Proteins in extracellular material detached from Shewanella oneidensis MR-1 biofilms

Shewanella oneidensis MR-1 is a metal-reducing bacterium whose biofilms are studied for bioremediation and bioenergy. Loosely attached extracellular material was recovered from biofilms by gentle rotation, brief vortexing and two rounds of low-speed centrifugation to remove intact cells. The material was then digested and its proteins identified. It combines anaerobic biofilm cultures with aerobically grown reference cultures.

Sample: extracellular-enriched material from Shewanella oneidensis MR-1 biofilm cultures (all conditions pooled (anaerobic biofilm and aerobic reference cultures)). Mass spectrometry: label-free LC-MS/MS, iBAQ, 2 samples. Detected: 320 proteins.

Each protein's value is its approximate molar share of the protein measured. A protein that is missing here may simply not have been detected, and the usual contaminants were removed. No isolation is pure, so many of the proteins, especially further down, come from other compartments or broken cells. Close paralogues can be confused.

rank	gene	description	abundance (ppm)	seen_in
1	hupB	Histone-like DNA-binding protein HupB	120000	2/2
2	rplL	Large ribosomal subunit protein bL12	55000	2/2
3	lpp	Major outer membrane lipoprotein Lpp	53000	2/2
4	groES	Co-chaperonin GroES	52000	2/2
5	SO_3765	PspA/IM30 family protein	45000	2/2
6	fliC	Flagellin	36000	2/2
7	acpP	Acyl carrier protein	29000	2/2
8	ihfA	Integration host factor subunit alpha	29000	2/2
9	rpmC	Large ribosomal subunit protein uL29	25000	2/2
10	SO_3545	Outer membrane porin	20000	2/2
11	groEL	Chaperonin GroEL	20000	2/2
12	rplJ	Large ribosomal subunit protein uL10	17000	2/2
13	tupA	ABC-type tungstate uptake system substrate-binding component TupA	17000	2/2
14	rplR	Large ribosomal subunit protein uL18	16000	2/2
15	rpsE	Small ribosomal subunit protein uS5	14000	2/2
16	ihfB	Integration host factor subunit beta	13000	2/2
17	rplQ	Large ribosomal subunit protein bL17	12000	2/2
18	dnaK	Chaperone protein DnaK	12000	2/2
19	SO_3146	DNA-binding protein	12000	2/2
20	rplK	Large ribosomal subunit protein uL11	11000	2/2
21	tuf2/tuf1	Elongation factor Tu 2	11000	2/2
22	rplA	Large ribosomal subunit protein uL1	9900	2/2
23	rpsH	Small ribosomal subunit protein uS8	9200	2/2
24	csrA	Translational regulator CsrA	9100	2/2
25	rplI	Large ribosomal subunit protein bL9	8700	2/2
26	ttpC	TonB2 energy transduction system inner membrane component TtpC	8600	2/2
27	dctP	TRAP-type C4-dicarboxylate:H+ symport system substrate-binding component DctP	8600	2/2
28	trxA	Thioredoxin	7700	2/2
29	skp	Periplasmic chaperone for outer membrane proteins Skp	7100	2/2
30	rpsJ	Small ribosomal subunit protein uS10	7100	2/2
31	rpsF	Small ribosomal subunit protein bS6	7000	2/2
32	secB	Protein-export protein SecB	6900	2/2
33	rpsC	Small ribosomal subunit protein uS3	6900	2/2
34	rpsL	Small ribosomal subunit protein uS12	6500	2/2
35	SO_1190	Periplasmic CbiK superfamily protein	6400	2/2
36	tsaA	Thioredoxin peroxidase	6200	2/2
37	yciL	YCII-related domain-containing protein	6100	2/2
38	rplN	Large ribosomal subunit protein uL14	6100	2/2
39	rpsT	Small ribosomal subunit protein bS20	6100	2/2
40	rplB	Large ribosomal subunit protein uL2	6000	2/2
41	rpsD	Small ribosomal subunit protein uS4	6000	2/2
42	rpsK	Small ribosomal subunit protein uS11	5400	2/2
43	rplO	Large ribosomal subunit protein uL15	5400	2/2
44	SO_2907	ArgR-regulated TonB-dependent receptor	5200	2/2
45	fccA	Fumarate reductase (cytochrome)	5100	2/2
46	rplS	Large ribosomal subunit protein bL19	5100	2/2
47	rpsQ	Small ribosomal subunit protein uS17	4900	2/2
48	rpsU	Small ribosomal subunit protein bS21	4700	2/2
49	azu	Azurin	4700	2/2
50	mshA	MSHA major pilin subunit MshA	4600	2/2
51	cspA	Cold shock protein CspA	4500	2/2
52	exbD	TonB2 energy transduction system membrane anchored component ExbD	4500	2/2
53	SO_3842	Secreted low complexity protein	4300	2/2
54	sucB	Dihydrolipoyllysine-residue succinyltransferase component of 2-oxoglutarate dehydrogenase complex	4300	2/2
55	rpoA	DNA-directed RNA polymerase subunit alpha	4200	2/2
56	tonB2	Protein TonB	3800	2/2
57	rplE	Large ribosomal subunit protein uL5	3600	2/2
58	SO_1824	TonB2 energy transduction system periplasmic component	3300	2/2
59	mdh	Malate dehydrogenase	2900	2/2
60	rplF	Large ribosomal subunit protein uL6	2900	2/2
61	pal	Peptidoglycan-associated lipoprotein	2900	2/2
62	tsf	Elongation factor Ts	2700	2/2
63	rplC	Large ribosomal subunit protein uL3	2600	2/2
64	rpoZ	DNA-directed RNA polymerase subunit omega	2500	2/2
65	SO_3888	UPF0339 protein SO_3888	2500	2/2
66	SO_2427	ArgR-regulated TonB-dependent receptor	2400	2/2
67	hmuA	TonB-dependent heme/hemoglobin receptor HmuA	2400	2/2
68	rplV	Large ribosomal subunit protein uL22	2300	2/2
69	dsbA	Thiol:disulfide interchange protein	2300	2/2
70	rpsA	30S ribosomal protein S1	2200	2/2
71	sucD	Succinate--CoA ligase [ADP-forming] subunit alpha	2200	2/2
72	degQ	Periplasmic serine protease DegQ	2100	2/2
73	rplD	Large ribosomal subunit protein uL4	2100	2/2
74	SO_4134	DUF465 domain-containing protein	2100	2/2
75	grpE	Protein GrpE	2100	2/2
76	rpmA	Large ribosomal subunit protein bL27	2000	2/2
77	rplP	Large ribosomal subunit protein uL16	2000	2/2
78	SO_0456	Alpha-ketoglutarate uptake system substrate-binding component	1800	2/2
79	ald	Alanine dehydrogenase	1700	2/2
80	ndk	Nucleoside diphosphate kinase	1700	2/2
81	infC	Translation initiation factor IF-3	1700	2/2
82	rpsG	Small ribosomal subunit protein uS7	1700	2/2
83	scyA	Periplasmic monoheme cytochrome c5 ScyA	1700	2/2
84	SO_3914	TonB-dependent siderophore receptor	1700	2/2
85	rpmD	Large ribosomal subunit protein uL30	1700	2/2
86	cysK	Cysteine synthase	1600	2/2
87	SO_3343	Predicted lipoprotein	1600	2/2
88	gltA	Citrate synthase	1600	2/2
89	rplT	Large ribosomal subunit protein bL20	1600	2/2
90	pilA	Type IV pilin protein PilA	1500	2/2
91	atpD	ATP synthase subunit beta	1500	2/2
92	rpsI	Small ribosomal subunit protein uS9	1500	2/2
93	rpsN	Small ribosomal subunit protein uS14	1500	2/2
94	sucC	Succinate--CoA ligase [ADP-forming] subunit beta	1400	2/2
95	eno	Enolase	1400	2/2
96	mshB	MSHA minor pilin protein MshB	1400	2/2
97	putA	TonB-dependent ferric putrebactin siderophore receptor PutA	1300	2/2
98	atpF	ATP synthase subunit b	1300	2/2
99	udp	Uridine phosphorylase	1300	2/2
100	rpsM	Small ribosomal subunit protein uS13	1300	2/2
101	fabB	3-oxoacyl-[acyl-carrier-protein] synthase 1	1300	2/2
102	omp35	Outer membrane porin Omp35	1300	2/2
103	cytcB	Diheme cytochrome c4 CytcB	1200	2/2
104	SO_3906	DUF2333 domain-containing protein	1200	2/2
105	SO_0548	Histone-like DNA-binding protein	1200	2/2
106	rpsB	Small ribosomal subunit protein uS2	1100	2/2
107	grxA	Glutaredoxin GrxA	1100	2/2
108	ribH	6,7-dimethyl-8-ribityllumazine synthase	1100	2/2
109	adk	Adenylate kinase	1100	2/2
110	fabG	3-oxoacyl-[acyl-carrier-protein] reductase	1000	2/2
111	frr	Ribosome-recycling factor	1000	2/2
112	SO_0691	Uncharacterized protein	980	2/2
113	rplM	Large ribosomal subunit protein uL13	940	1/2
114	yebG	UV induced SOS regulon protein YebG	930	2/2
115	petA	Ubiquinol-cytochrome c reductase iron-sulfur subunit	930	2/2
116	SO_4129	Negative regulator of univalent cation permeability	910	2/2
117	atpA	ATP synthase subunit alpha	900	2/2
118	ivdA	3-ketoacyl-CoA thiolase IvdA	900	2/2
119	argR	Arginine repressor	900	2/2
120	tolC	Global secretion system secretin TolC	890	2/2
121	adhB	Alcohol dehydrogenase II AdhB	890	2/2
122	hflK	Protein HflK	880	2/2
123	zapB	Cell division protein ZapB	880	2/2
124	ohrA	Peroxiredoxin OhrA	860	2/2
125	hinT	Purine nucleoside phosphoramidase HinT	860	2/2
126	rpsP	Small ribosomal subunit protein bS16	840	2/2
127	SO_3772	SH3 domain protein	800	2/2
128	atpC	ATP synthase epsilon chain	790	2/2
129	SO_2014	Nucleoid-associated protein SO_2014	770	2/2
130	SO_1538	Isocitrate dehydrogenase NAD-dependent	770	2/2
131	gcvH	Glycine cleavage system H protein	750	2/2
132	rpsR	Small ribosomal subunit protein bS18	740	1/2
133	ivdF	3-hydroxyisobutyrate dehydrogenase	720	2/2
134	htpG	Chaperone protein HtpG	710	2/2
135	acsA	Acetyl-coenzyme A synthetase	700	2/2
136	lpdA	Dihydrolipoyl dehydrogenase	700	2/2
137	yfiA	Ribosomal associated cold shock response protein YfiA	690	2/2
138	pemK	mRNA interferase	620	2/2
139	ppsA	Phosphoenolpyruvate synthase	610	2/2
140	aceA	Isocitrate lyase	600	1/2
141	fusB	Elongation factor G 2	590	2/2
142	SO_4128	Negative regulator of univalent cation permeability	580	2/2
143	greA	Transcription elongation factor GreA	580	2/2
144	modA	ABC-type molybdate uptake system substrate-binding component ModA	560	2/2
145	pykA	Pyruvate kinase	550	2/2
146	SO_3815	Nucleotide-binding protein SO_3815	550	2/2
147	SO_3052	Methyl-accepting chemotaxis protein	550	2/2
148	SO_4561	DUF2780 domain-containing protein	530	2/2
149	fklB	Peptidyl-prolyl cis-trans isomerase	530	2/2
150	crp	cAMP-responsive regulator of catabolite repression Crp	530	2/2
151	galU	UTP--glucose-1-phosphate uridylyltransferase	530	2/2
152	ubiK	Ubiquinone biosynthesis accessory factor UbiK	530	2/2
153	etfB	Electron transfer flavoprotein subunit beta	520	2/2
154	SO_3310	Ancillary SecYEG translocon subunit	510	2/2
155	fba	Fructose-1,6-bisphosphate aldolase	510	2/2
156	aceE	Pyruvate dehydrogenase E1 component	510	2/2
157	tkt	Transketolase	500	2/2
158	yceI	Base-induced periplasmic protein YceI	490	2/2
159	tpx	Thiol peroxidase Tpx	480	2/2
160	efp	Elongation factor P	480	2/2
161	bkdB	Dihydrolipoamide acetyltransferase component of pyruvate dehydrogenase complex	470	2/2
162	ldh	Leucine dehydrogenase Ldh	470	2/2
163	gapB	Glyceraldehyde-3-phosphate dehydrogenase	450	2/2
164	glyA	Serine hydroxymethyltransferase	440	2/2
165	acnB	Aconitate hydratase B	430	2/2
166	pnp	Polyribonucleotide nucleotidyltransferase	430	2/2
167	hflC	Protein HflC	420	2/2
168	ivdD	Enoyl-CoA hydratase IvdD	400	2/2
169	guaB	Inosine-5'-monophosphate dehydrogenase	400	2/2
170	vmeA	Proton-coupled multidrug efflux pump MFP component VmeA	400	2/2
171	SO_2848	Periplasmic protein	390	2/2
172	gapA	Glyceraldehyde-3-phosphate dehydrogenase	380	2/2
173	mobB/moeA	Molybdopterin molybdenumtransferase	370	2/2
174	repA	Plasmid stability/partitioning determinant RepA	370	2/2
175	ppiD	Periplasmic chaperone PpiD	360	2/2
176	bkdA1	2-oxoisovalerate dehydrogenase subunit alpha	360	2/2
177	asd	Aspartate-semialdehyde dehydrogenase	360	2/2
178	rpoB	DNA-directed RNA polymerase subunit beta	350	2/2
179	dacA	serine-type D-Ala-D-Ala carboxypeptidase	350	2/2
180	SO_2062	DUF1318 domain-containing protein	340	2/2
181	infB	Translation initiation factor IF-2	340	2/2
182	prkA	Serine protein kinase PrkA	330	2/2
183	purA	Adenylosuccinate synthetase	330	2/2
184	tal	Transaldolase	330	2/2
185	prs	Ribose-phosphate pyrophosphokinase	330	2/2
186	metY	O-acetylhomoserine (Thiol)-lyase MetY	320	2/2
187	dnaJ	Chaperone protein DnaJ	310	2/2
188	arcA	Aerobic respiration control protein ArcA	310	2/2
189	SO_1060	Penicillin-binding protein activator LpoB	300	2/2
190	pepO	Cell surface zinc endopeptidase PepO	300	2/2
191	SO_3105	Periplasmic rhodanese domain protein	300	2/2
192	pntA	NAD(P) transhydrogenase subunit alpha	290	2/2
193	tolA	TolA energy-transducing system inner membrane component TolA	290	2/2
194	SO_0521	Monooxygenase domain protein	290	2/2
195	etfA	Electron transfer flavoprotein subunit alpha	280	2/2
196	cheA	Chemotaxis protein CheA	280	2/2
197	cysP	ABC-type sulfate/thiosulfate uptake system substrate-binding component CysP	280	2/2
198	SO_1075	Dipeptidyl-peptidase	280	2/2
199	rho	Transcription termination factor Rho	270	2/2
200	SO_1482	TonB-dependent receptor	270	2/2
201	aceF	Acetyltransferase component of pyruvate dehydrogenase complex	270	2/2
202	atpG	ATP synthase gamma chain	270	2/2
203	serS	Serine--tRNA ligase	260	2/2
204	SO_0112	Inhibitor of invertebrate-type lysozyme PliI-like family	260	1/2
205	lysS	Lysine--tRNA ligase	250	2/2
206	luxS	S-ribosylhomocysteine lyase	250	2/2
207	rne	Ribonuclease E	250	2/2
208	rplX	Large ribosomal subunit protein uL24	240	2/2
209	hemY	Protoheme synthesis protein HemY	230	2/2
210	SO_2832	YibL family ribosome-associated protein	230	2/2
211	aggA	Type I protein secretion system secretin component AggA	230	2/2
212	psd	Phosphatidylserine decarboxylase proenzyme	230	2/2
213	mreB	Cell shape-determining protein MreB	220	2/2
214	sdhA	Succinate dehydrogenase flavoprotein subunit	220	2/2
215	SO_1278	Chemotaxis signal transduction system methyl accepting sensory transducer	220	2/2
216	fimV	Type IV pilus assembly protein FimV	210	2/2
217	dcp	Dipepidyl carboxypeptidase II Dcp	200	2/2
218	SO_3800	Surface-associated serine protease	200	2/2
219	SO_A0100	Periplasmic metal-dependent aminohydrolase family protein	190	2/2
220	folE	GTP cyclohydrolase 1	190	2/2
221	carB	Carbamoyl phosphate synthase large chain	190	2/2
222	metF	Methylenetetrahydrofolate reductase	190	2/2
223	gdh	Glutamate dehydrogenase (NAD+) Gdh	180	2/2
224	nrfA	Cytochrome c-552	180	2/2
225	fabV	Enoyl-[acyl-carrier-protein] reductase [NADH]	180	2/2
226	SO_0595	ATPase	180	2/2
227	ivdC	Cyclohexane-1-carbonyl-CoA dehydrogenase	180	2/2
228	potF	Putrescine-binding periplasmic protein	170	2/2
229	SO_0409	Thioredoxin family protein	170	2/2
230	lptA	Lipopolysaccharide export system protein LptA	170	2/2
231	SO_1755	Phosphoglucomutase/phosphomannomutase family protein	160	2/2
232	SO_1056	Methyl accepting sensory transducer with Cache_1 small molecule binding domain	160	2/2
233	gyrA	DNA gyrase subunit A	160	2/2
234	purB	Adenylosuccinate lyase	160	2/2
235	iscS	Cysteine desulfurase IscS	150	2/2
236	sucA	2-oxoglutarate dehydrogenase E1 component	150	2/2
237	clpB	Chaperone protein ClpB	150	2/2
238	liuB	Methylcrotonyl-CoA carboxylase carboxyl transferase subunit LiuB	140	2/2
239	argD	Acetylornithine aminotransferase	140	2/2
240	rpoC	DNA-directed RNA polymerase subunit beta'	140	2/2
241	fadB	Fatty acid oxidation complex subunit alpha	140	2/2
242	rpoD	RNA polymerase sigma factor RpoD	140	1/2
243	secA	Protein translocase subunit SecA	130	2/2
244	mtrB	Extracellular iron oxide respiratory system outer membrane component MtrB	130	2/2
245	SO_0501	DUF3313 domain-containing protein	130	2/2
246	icd	Isocitrate dehydrogenase [NADP]	130	2/2
247	sdhB	Fumarate reductase iron-sulfur subunit	130	2/2
248	hemX	Uroporphyrin-III C-methyltransferase HemX	120	2/2
249	pheT	Phenylalanine--tRNA ligase beta subunit	120	2/2
250	puuE	GABA aminotransferase PLP-dependent PuuE	120	2/2
251	SO_A0099	Periplasmic amidohydrolase family protein	120	2/2
252	ssb	Single-stranded DNA-binding protein	120	1/2
253	pgl	6-phosphogluconolactonase	120	2/2
254	pheS	Phenylalanine--tRNA ligase alpha subunit	110	2/2
255	SO_1377	Negative regulator of univalent cation permeability	110	2/2
256	liuA	Isovaleryl-CoA dehydrogenase, mitochondrial	110	2/2
257	liuD	Biotin carboxylase	110	2/2
258	SO_2596	DUF1329 domain-containing protein	110	2/2
259	gspD	T2aSS secretion system secretin GspD	110	2/2
260	SO_4537	Acyl-peptide hydrolase	110	2/2
261	lon	Lon protease	100	2/2
262	nrdR	Transcriptional repressor NrdR	100	2/2
263	glnA	Glutamine synthetase	100	2/2
264	flhG	Flagellar polar localization control system FlhF inhibitory ATPase FlhG	100	2/2
265	SO_4384	Uncharacterized protein	99	2/2
266	ftsH	ATP-dependent zinc metalloprotease FtsH	99	2/2
267	SO_4516	TonB-dependent siderophore receptor	98	2/2
268	pflB	Formate acetyltransferase	98	1/2
269	SO_2768	3-methylmercaptopropionyl-CoA dehydrogenase	98	2/2
270	rsd	Regulator of sigma D Rsd	95	2/2
271	hemL	Glutamate-1-semialdehyde 2,1-aminomutase	94	2/2
272	fahA	Fumarylacetoacetate hydrolase FahA	89	1/2
273	gyrB	DNA gyrase subunit B	87	2/2
274	accADCB	Acetyl-CoA carboxylase multifunctional enzyme AccADCB	84	2/2
275	pyrG	CTP synthase	83	2/2
276	apbC	Iron-sulfur cluster carrier protein	82	2/2
277	edd	Phosphogluconate dehydratase	81	2/2
278	ppiB	Peptidyl-prolyl cis-trans isomerase	80	2/2
279	purH	Bifunctional purine biosynthesis protein PurH	80	2/2
280	yjjK	Energy-dependent translational throttle protein EttA	79	2/2
281	ybgF	Cell division coordinator CpoB	78	2/2
282	acnD	2-methylcitrate dehydratase (2-methyl-trans-aconitate forming)	76	2/2
283	nadC	Probable nicotinate-nucleotide pyrophosphorylase [carboxylating]	76	1/2
284	ilvC	Ketol-acid reductoisomerase (NADP(+))	75	1/2
285	deaD	ATP-dependent RNA helicase DeaD	72	2/2
286	kbl	2-amino-3-ketobutyrate coenzyme A ligase	71	1/2
287	ompR	DNA-binding dual transcriptional regulator OmpR	70	2/2
288	SO_4089	ABC-type efflux system MFP component	69	2/2
289	SO_1881	HAE1 family efflux pump MFP component	68	2/2
290	surA	Chaperone SurA	68	2/2
291	thrS	Threonine--tRNA ligase	66	2/2
292	aguA	Putative agmatine deiminase	63	1/2
293	SO_3733	Periplasmic protein	62	1/2
294	fusA	Elongation factor G 1	62	2/2
295	tyrS	Tyrosine--tRNA ligase	59	2/2
296	pta	Phosphate acetyltransferase	58	1/2
297	SO_4743	TonB-dependent siderophore receptor	57	2/2
298	SO_1550	Pyrimidine/purine nucleotide 5'-monophosphate nucleosidase	56	2/2
299	SO_0500	Chemotaxis signal transduction system methyl accepting sensory transducer with 4HB_MCP sensory domain	55	1/2
300	pckA	Phosphoenolpyruvate carboxykinase (ATP)	53	2/2
301	irgA	Iron-responsive TonB-dependent enterobactin receptor IrgA	51	2/2
302	ilvI	Acetolactate synthase	47	2/2
303	btuB	TonB-dependent vitamin B12 receptor BtuB	47	2/2
304	topA	DNA topoisomerase 1	46	2/2
305	SO_3316	HlyC/CorC family transporter	46	2/2
306	xfp	D-xylulose 5-phosphate/D-fructose 6-phosphate phosphoketolase Xfp	44	1/2
307	SO_3838	Chemotaxis signal transduction system methyl accepting sensory transducer	40	2/2
308	tgt	Queuine tRNA-ribosyltransferase	37	2/2
309	SO_0508	Uncharacterized protein	36	1/2
310	ffh	Signal recognition particle protein	35	1/2
311	SO_1059	Aminopeptidase N	32	1/2
312	ccpA	Diheme cytochrome c5 peroxidase CcpA	31	1/2
313	opgD	Probable glucans biosynthesis protein D	28	1/2
314	ftsZ	Cell division protein FtsZ	28	2/2
315	nqrA	Na(+)-translocating NADH-quinone reductase subunit A	24	1/2
316	pspA	PspF antagonist PspA	24	1/2
317	nrdA	Ribonucleoside-diphosphate reductase	23	2/2
318	yfiQ	Acetyl-CoA synthetase acetylase YfiQ	11	2/2
319	SO_3550	Anti-sigma factor	9.5	1/2
320	secD	Protein translocase subunit SecD	8.7	2/2

Besides surface structures such as flagellin, the MshA pilin, the outer membrane lipoprotein Lpp and an outer membrane porin, the list is rich in cytoplasmic proteins, including ribosomal proteins, chaperonins and the nucleoid proteins HupB and IHF. The DNA-binding proteins fit extracellular DNA in the matrix or the release of cell contents. Gentle detachment does not fully prevent lysis or cell carryover, so this should be read as an enriched crude fraction rather than pure matrix.